Title: Chlorocebus sabaeus SLC25A12 (Solute carrier family 25 member 12) [A0A0D9RQN5]

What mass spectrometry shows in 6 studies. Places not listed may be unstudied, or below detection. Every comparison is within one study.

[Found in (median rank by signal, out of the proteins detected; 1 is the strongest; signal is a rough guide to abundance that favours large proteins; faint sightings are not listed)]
• Vero E6 cells (Chlorocebus sabaeus with Severe acute respiratory syndrome coronavirus 2)	no. 1000 of 4300 (5 studies, 310 to 1800)
• Vero E6 cells	no. 1700 of 5100 (2 studies, 1100 to 2200)
• COS-7 cells	no. 3500 of 7900 (1 study)